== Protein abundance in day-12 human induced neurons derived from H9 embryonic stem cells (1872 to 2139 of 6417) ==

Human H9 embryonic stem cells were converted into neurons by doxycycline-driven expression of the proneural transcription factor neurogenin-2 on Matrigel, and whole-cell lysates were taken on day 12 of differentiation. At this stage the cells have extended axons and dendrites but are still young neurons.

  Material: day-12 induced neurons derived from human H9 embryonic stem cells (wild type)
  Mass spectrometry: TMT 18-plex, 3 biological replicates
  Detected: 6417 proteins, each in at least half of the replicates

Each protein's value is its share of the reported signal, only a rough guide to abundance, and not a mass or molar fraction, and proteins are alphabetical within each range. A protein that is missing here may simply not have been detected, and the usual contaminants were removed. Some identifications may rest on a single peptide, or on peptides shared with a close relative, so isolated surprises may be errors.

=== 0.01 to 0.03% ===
  AASDHPPT
  ABHD12
  ACOT9
  ACSS3
  ACTR3B
  ADD3
  AHCYL1
  ALCAM
  ANO10
  ARL2BP
  ARL6IP4
  ARMCX3
  ARPC3
  ASH2L
  ASIC1
  ATAT1
  ATG4B
  ATM
  ATPAF1
  ATXN2L
  BABAM2
  BAG5
  BICD1
  BIN1
  BLTP3A
  BRD2
  BRSK2
  CAP2
  CAPN1
  CCDC47
  CDC42BPA
  CDC42EP4
  CDK1
  CENPC
  CENPF
  CEP97
  CFAP20
  CFL1
  CHD1
  CLTB
  CNPY3
  COG7
  COPS5
  COQ8A
  CORO1B
  COTL1
  CPNE3
  CRELD1
  CRYZ
  CSTB
  CWC15
  DAB2IP
  DDT
  DHX8
  DNAJC8
  DNTTIP2
  DSTN
  EDC3
  EEF1D
  EFL1
  EIF3G
  EIF3L
  EIF4E
  EIF4G3
  EIF4H
  EIF5A
  ELAVL2
  EMC4
  EMC7
  ENSA
  EP400
  EPB41L1
  EPN2
  EPPK1
  ERAP1
  ESF1
  EXOC5
  EXT2
  FAM107B
  FARP1
  FASTKD5
  FKBP1A
  FOCAD
  FUBP1
  G6PD
  GABBR1
  GGA1
  GNG2
  GPC1
  GPX1
  GRIPAP1
  GSTA4
  HAGH
  HAUS6
  HDAC6
  HECTD1
  HEXB
  HMGCR
  HOMER3
  HSPA2
  INPP4A
  ITPR2
  KAT7
  KDM4A
  KHDRBS1
  LASP1
  LCMT1
  LDB3
  LHPP
  LRRC59
  LTV1
  MAP2K6
  MAP3K4
  MAP4K5
  MARK1
  MED17
  METTL3
  MINDY3
  MKI67
  MMUT
  MOGS
  MORC2
  MRPL37
  MRPL38
  MRPL39
  MRPL47
  MRPL58
  MRPS27
  MRPS31
  MRTFB
  MSI2
  MTMR12
  MTPAP
  MYCBP2
  MYO1C
  NAA50
  NCK1
  NDRG4
  NDUFA3
  NDUFB5
  NEDD1
  NEDD4L
  NELFB
  NIPSNAP3A
  NLN
  NRBP1
  NSD3
  NSMCE4A
  NUDCD3
  NUDT10
  NUF2
  ORC2
  ORC4
  OTUB1
  PAK1IP1
  PALM2AKAP2
  PANK4
  PCM1
  PDE12
  PDHB
  PDXK
  PELO
  PGM2
  PGRMC2
  PHF6
  PI4KA
  PICALM
  PIN1
  PLCB1
  PLCB4
  POLD1
  PPP2CA
  PPP2R5C
  PREPL
  PRIM1
  PRMT5
  PSD3
  PSMA4
  PSMD10
  PTS
  RAB9A
  RAD54L2
  RAE1
  RAP1A
  RBBP6
  RBM27
  RBMX2
  REEP5
  REPS1
  RFC5
  RHEB
  RNPS1
  ROBO1
  RPRD2
  RPS24
  RPS25
  RRP12
  SAP130
  SCAF8
  SCG3
  SEC23B
  SEC24A
  SEMA6D
  SET
  SF3B5
  SIN3B
  SIRT1
  SLC16A1
  SLC25A10
  SLC25A12
  SLC44A2
  SLU7
  SMAP2
  SMARCD1
  SMC5
  SMG1
  SMG6
  SORBS1
  SPEN
  SSR4
  STK4
  STRN
  SYN1
  SYNJ1
  TAGLN
  TARS2
  TDG
  TFAM
  THOC5
  TIMM50
  TIMM8B
  TIMM9
  TM9SF1
  TMA7
  TMCC2
  TMF1
  TPP1
  TRAPPC8
  TRIM33
  TRIP12
  TRO
  U2AF2
  UBE2M
  UBE2Q1
  UBFD1
  UBXN4
  VGF
  VPS18
  VPS36
  VPS41
  VPS4B
  VPS50
  WAPL
  WDR26
  WDR36
  WDR7
  WDR70
  WIZ
  WNK1
  WTAP
  XPO4
  YEATS4
  YTHDF2
  YY1
  ZFYVE16
  ZNF280C
  ZNF346
  ZNF618